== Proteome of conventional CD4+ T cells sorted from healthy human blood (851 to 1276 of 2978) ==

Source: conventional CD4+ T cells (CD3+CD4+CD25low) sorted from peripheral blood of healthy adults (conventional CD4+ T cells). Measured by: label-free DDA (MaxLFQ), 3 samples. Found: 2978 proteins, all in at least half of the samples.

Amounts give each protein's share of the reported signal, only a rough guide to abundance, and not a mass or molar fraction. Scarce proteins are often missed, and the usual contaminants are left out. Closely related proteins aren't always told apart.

* CD247 — 0.016%
* DOCK11 — 0.016%
* NUCKS1 — 0.016%
* RSL1D1 — 0.016%
* CD3E — 0.016%
* HSPH1 — 0.016%
* SNRPE — 0.016%
* RO60 — 0.016%
* PDXK — 0.016%
* RIPOR2 — 0.016%
* SNRPB2 — 0.016%
* NOSIP — 0.016%
* PDAP1 — 0.016%
* SMARCA2 — 0.016%
* MYL1/MYL3 — 0.016%
* RAB14 — 0.016%
* PSMD7 — 0.015%
* MAGOH — 0.015%
* DPP3 — 0.015%
* TMED10 — 0.015%
* LIMD2 — 0.015%
* LSM3 — 0.015%
* PAFAH1B1 — 0.015%
* PLPBP — 0.015%
* PAXX — 0.015%
* CRKL — 0.015%
* MOGS — 0.015%
* GLS — 0.015%
* CAD — 0.015%
* RAD50 — 0.015%
* UQCRFS1/UQCRFS1P1 — 0.015%
* IARS1 — 0.015%
* SRP68 — 0.015%
* PPM1G — 0.015%
* DCPS — 0.015%
* VAV1 — 0.015%
* LGALS1 — 0.015%
* TSPO — 0.015%
* SAR1A — 0.015%
* S100A10 — 0.015%
* TSNAX — 0.015%
* COPZ1 — 0.015%
* HPRT1 — 0.015%
* ERO1A — 0.015%
* HDAC1 — 0.015%
* RPS26/RPS26P11 — 0.015%
* NUP50 — 0.015%
* SF3A2 — 0.015%
* LHPP — 0.015%
* EIF3H — 0.015%
* GTF2I — 0.015%
* DDX21 — 0.015%
* APEH — 0.015%
* SRI — 0.015%
* EIF6 — 0.015%
* IMPA1 — 0.015%
* SUCLG1 — 0.015%
* PPP6R1 — 0.015%
* NDUFS3 — 0.014%
* TBC1D10C — 0.014%
* PACS1 — 0.014%
* NFKB2 — 0.014%
* DOCK10 — 0.014%
* NSFL1C — 0.014%
* FARSA — 0.014%
* ATP6V1A — 0.014%
* PRPF6 — 0.014%
* DNAJC9 — 0.014%
* EIF1 — 0.014%
* OLA1 — 0.014%
* LSM2 — 0.014%
* CMAS — 0.014%
* PXN — 0.014%
* GSPT1 — 0.014%
* CTBP1 — 0.014%
* AGL — 0.014%
* SLC25A12 — 0.014%
* SUPT5H — 0.014%
* NAT10 — 0.014%
* NDUFA9 — 0.014%
* LSM4 — 0.014%
* ABLIM1 — 0.014%
* TCOF1 — 0.014%
* TARS1 — 0.014%
* PSMD12 — 0.014%
* PREP — 0.014%
* SEPHS1 — 0.014%
* FKBP4 — 0.014%
* LUC7L2 — 0.014%
* TNFAIP8 — 0.014%
* U2AF1/U2AF1L4 — 0.014%
* GNPDA1 — 0.014%
* PTPA — 0.014%
* LAP3 — 0.013%
* GOT1 — 0.013%
* RPL35A — 0.013%
* BTF3L4 — 0.013%
* PRKACB — 0.013%
* ALOX5AP — 0.013%
* TRAT1 — 0.013%
* ACADS — 0.013%
* COPB2 — 0.013%
* SF3A3 — 0.013%
* NEDD8 — 0.013%
* CD2AP — 0.013%
* PDHA1 — 0.013%
* SLC25A5 — 0.013%
* THEMIS — 0.013%
* ECHDC1 — 0.013%
* FAM98B — 0.013%
* SERPINB6 — 0.013%
* DDX42 — 0.013%
* HYOU1 — 0.013%
* PFKP — 0.013%
* UPF1 — 0.013%
* PIK3CD — 0.013%
* GNB2 — 0.013%
* RARS1 — 0.013%
* SHMT2 — 0.013%
* SRP54 — 0.013%
* TBCB — 0.013%
* PSMD4 — 0.013%
* APMAP — 0.013%
* ABHD10 — 0.013%
* MTAP — 0.013%
* ZNF512 — 0.013%
* NUP93 — 0.013%
* PSMD6 — 0.013%
* GALM — 0.013%
* TXNL1 — 0.013%
* PSMB10 — 0.013%
* DCTN1 — 0.013%
* GRK2 — 0.013%
* SRRM2 — 0.013%
* SKAP1 — 0.013%
* ALDH16A1 — 0.013%
* PSMB2 — 0.012%
* PIK3R1 — 0.012%
* UNC13D — 0.012%
* LSM8 — 0.012%
* LMAN2 — 0.012%
* NDRG1 — 0.012%
* EIF4G1 — 0.012%
* TRNT1 — 0.012%
* CAT — 0.012%
* ADA — 0.012%
* G3BP1 — 0.012%
* PRPF31 — 0.012%
* TKFC — 0.012%
* FBP1 — 0.012%
* RBM25 — 0.012%
* SPN — 0.012%
* NAGK — 0.012%
* SNX6 — 0.012%
* BAZ1B — 0.012%
* NUDT5 — 0.012%
* PEPD — 0.012%
* SNW1 — 0.012%
* TPD52L2 — 0.012%
* TXN — 0.012%
* ARPC5L — 0.012%
* JPT1 — 0.012%
* SELENOH — 0.012%
* STK38 — 0.012%
* NDUFA5 — 0.012%
* RAD21 — 0.012%
* ARHGEF18 — 0.012%
* PSMD14 — 0.012%
* RASSF2 — 0.012%
* COPS2 — 0.012%
* UQCRH — 0.012%
* PCNA — 0.012%
* CYB5B — 0.012%
* MTCH2 — 0.012%
* IKZF1 — 0.012%
* GMPS — 0.012%
* PKN1 — 0.012%
* UBR4 — 0.012%
* AP2A2 — 0.012%
* DNAJB1 — 0.012%
* SART1 — 0.012%
* YWHAH — 0.012%
* RAVER1 — 0.012%
* ATP6V1B2 — 0.012%
* ZNF22 — 0.011%
* USO1 — 0.011%
* WASF2 — 0.011%
* PYCARD — 0.011%
* PITHD1 — 0.011%
* RCC1 — 0.011%
* RPL36AL — 0.011%
* UBLCP1 — 0.011%
* EML3 — 0.011%
* FAM120A — 0.011%
* NUP214 — 0.011%
* RPL39P5/RPL39 — 0.011%
* MAP4K1 — 0.011%
* CASP1 — 0.011%
* USP24 — 0.011%
* UQCRB — 0.011%
* PDCD10 — 0.011%
* RNPEP — 0.011%
* DDRGK1 — 0.011%
* KIF5B — 0.011%
* PTGES3 — 0.011%
* NIPSNAP1 — 0.011%
* HDHD2 — 0.011%
* C19orf53 — 0.011%
* RNPS1 — 0.011%
* CUTC — 0.011%
* BOLA2 — 0.011%
* USP9X — 0.011%
* ARHGEF6 — 0.011%
* NCKAP1L — 0.011%
* SMAP — 0.011%
* ATP1B3 — 0.011%
* FLOT1 — 0.011%
* PRKAR2A — 0.011%
* MTDH — 0.011%
* TTLL12 — 0.011%
* PITPNB — 0.011%
* BLVRA — 0.011%
* SBF1 — 0.011%
* QARS1 — 0.011%
* STIM1 — 0.011%
* DDX19B — 0.011%
* RPIA — 0.011%
* VAPA — 0.011%
* PCYOX1 — 0.011%
* AIMP1 — 0.011%
* GATAD2B — 0.011%
* ZC3H4 — 0.011%
* SNX2 — 0.011%
* HIBADH — 0.011%
* PYM1 — 0.011%
* EIF5B — 0.011%
* STRN — 0.011%
* NDUFA10 — 0.011%
* PITRM1 — 0.01%
* MARS1 — 0.01%
* VPS13C — 0.01%
* NOP2 — 0.01%
* ADSS2 — 0.01%
* OPTN — 0.01%
* SDHB — 0.01%
* TRBC2/TRBC1 — 0.01%
* PTK2B — 0.01%
* ATP5MF — 0.01%
* HEBP2 — 0.01%
* IDH3B — 0.01%
* TMX1 — 0.01%
* NECAP2 — 0.01%
* TRADD — 0.01%
* GCDH — 0.01%
* GIMAP7 — 0.01%
* FEN1 — 0.01%
* TXNRD1 — 0.01%
* HNRNPH2 — 0.01%
* NDUFA13 — 0.01%
* PAFAH1B2 — 0.0099%
* SEC13 — 0.0099%
* NOLC1 — 0.0099%
* PRPF40A — 0.0099%
* COX6C — 0.0098%
* RTCA — 0.0098%
* SUCLA2 — 0.0098%
* IK — 0.0098%
* EIF3M — 0.0098%
* ICAM3 — 0.0098%
* HDDC3 — 0.0098%
* CDC42SE2 — 0.0097%
* TNPO1 — 0.0097%
* ENSA — 0.0097%
* HPCAL1/HPCA — 0.0097%
* IAH1 — 0.0096%
* CARS1 — 0.0096%
* SCFD1 — 0.0095%
* GIMAP8 — 0.0095%
* ZNF207 — 0.0095%
* TECR — 0.0095%
* SRSF10 — 0.0095%
* RBM12 — 0.0095%
* CDKN1B — 0.0094%
* OSBPL8 — 0.0094%
* NSF — 0.0094%
* CBX1 — 0.0094%
* CSNK2A1/CSNK2A3 — 0.0094%
* LSM6 — 0.0094%
* RAC1/RAC3 — 0.0094%
* CAMK4 — 0.0093%
* NDUFS2 — 0.0093%
* NUP155 — 0.0093%
* BCLAF1 — 0.0093%
* SCLY — 0.0092%
* CHORDC1 — 0.0092%
* CHMP7 — 0.0092%
* LARP1 — 0.0092%
* PSMF1 — 0.0092%
* UBAP2L — 0.0091%
* SEC24C — 0.0091%
* UCHL5 — 0.0091%
* DR1 — 0.0091%
* YLPM1 — 0.0091%
* RAB8A — 0.0091%
* KIF2A — 0.0091%
* RAB6A — 0.0091%
* ALAD — 0.0091%
* CYTH1 — 0.0091%
* CAB39 — 0.009%
* MX2 — 0.009%
* RANBP3 — 0.009%
* DNM1L — 0.009%
* SRP72 — 0.009%
* CHTOP — 0.0089%
* ROCK1 — 0.0089%
* GMIP — 0.0089%
* UFD1 — 0.0089%
* PPP6C — 0.0089%
* STRAP — 0.0089%
* TMED9 — 0.0089%
* NUP153 — 0.0088%
* MACF1 — 0.0088%
* TOMM70 — 0.0088%
* CREB1 — 0.0088%
* BAX — 0.0088%
* GSTM1/GSTM4 — 0.0088%
* PTBP3 — 0.0088%
* DYNC1LI1 — 0.0087%
* HSP90AB2P — 0.0087%
* ARHGAP30 — 0.0087%
* STAG2 — 0.0087%
* TAP2 — 0.0087%
* PABPN1 — 0.0087%
* CUL3 — 0.0086%
* BACC1 — 0.0086%
* BCAS2 — 0.0086%
* RPL29 — 0.0086%, detected in 2 of 3
* DDX18 — 0.0086%
* CAMK2G — 0.0086%
* RBM4 — 0.0086%
* EIF2S2 — 0.0086%
* UFL1 — 0.0086%
* POLDIP3 — 0.0086%
* MOB1A/MOB1B — 0.0086%
* QDPR — 0.0086%
* CBFB — 0.0085%
* LRCH4 — 0.0085%
* CARMIL2 — 0.0085%
* SMU1 — 0.0085%
* DDX23 — 0.0085%
* NIT2 — 0.0085%
* RBBP7 — 0.0085%
* PDE12 — 0.0085%
* MBNL1/MBNL2 — 0.0085%
* NAA15 — 0.0084%
* Q6ZSR9 Uncharacterized protein FLJ45252 — 0.0084%
* GET3 — 0.0084%
* SNRNP40 — 0.0084%
* SEC23IP — 0.0084%
* PSMD9 — 0.0084%
* MRPL12 — 0.0084%
* EIF1AY/EIF1AX — 0.0083%
* AGK — 0.0083%
* CYC1 — 0.0083%
* STOML2 — 0.0083%
* VTA1 — 0.0083%
* NDUFA2 — 0.0083%
* STING1 — 0.0083%
* GNA13 — 0.0083%
* COPS6 — 0.0083%
* CD4 — 0.0083%
* NUDC — 0.0083%
* PTPN11 — 0.0083%
* IFITM1/IFITM2/IFITM3 — 0.0083%, detected in 2 of 3
* MYBBP1A — 0.0082%
* MCTS1 — 0.0082%
* CTCF — 0.0082%
* PRRC1 — 0.0082%
* MAPRE2 — 0.0082%
* ARHGAP9 — 0.0082%
* METAP2 — 0.0082%
* SH3GLB2 — 0.0082%
* NAE1 — 0.0082%
* PRPF4 — 0.0082%
* IDH3G — 0.0082%
* NRBP1 — 0.0081%
* TERF2IP — 0.0081%
* FASN — 0.0081%
* SIN3A — 0.0081%
* SCAMP2 — 0.0081%
* RBM15 — 0.0081%
* STAT5B — 0.008%
* CISD1 — 0.008%
* RAB2A — 0.008%
* MTREX — 0.008%
* UBXN1 — 0.008%
* UMPS — 0.008%
* DCK — 0.008%
* STAT6 — 0.008%
* FLOT2 — 0.008%
* FGD3 — 0.0079%
* TIA1 — 0.0079%
* SH2D1A — 0.0079%
* CDKN2AIP — 0.0079%
* SNX3 — 0.0079%
* ARHGEF2 — 0.0079%
* AP2A1 — 0.0079%
* MAPK14 — 0.0079%
* HINT2 — 0.0078%
* NAXE — 0.0078%
* NDUFA12 — 0.0078%
* PHPT1 — 0.0078%
* RAE1 — 0.0078%
* AK3 — 0.0078%
* NIF3L1 — 0.0078%
* MRE11 — 0.0078%
* SYMPK — 0.0078%
* LNPEP — 0.0078%
* PRKCH — 0.0078%
* RALA/RALB — 0.0078%
* FIP1L1 — 0.0077%
* ACTR1B — 0.0077%
* GPX4 — 0.0077%
* NDUFB9 — 0.0077%
* SLTM — 0.0077%
* USP39 — 0.0077%